Sus scrofa XP_020950419.1, AP-2 complex subunit alpha-1 isoform X2

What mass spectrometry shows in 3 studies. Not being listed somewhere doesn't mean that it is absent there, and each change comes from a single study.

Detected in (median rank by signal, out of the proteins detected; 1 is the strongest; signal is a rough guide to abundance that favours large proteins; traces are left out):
- muscle satellite cells: no. 730 of 2700 (1 study)
- skeletal muscle (thigh): no. 900 of 1700 (1 study)
- skeletal muscle (upper arm): no. 870 of 1600 (1 study)
- heart: no. 920 of 1700 (1 study)
- skeletal muscle: no. 1200 of 2100 (1 study)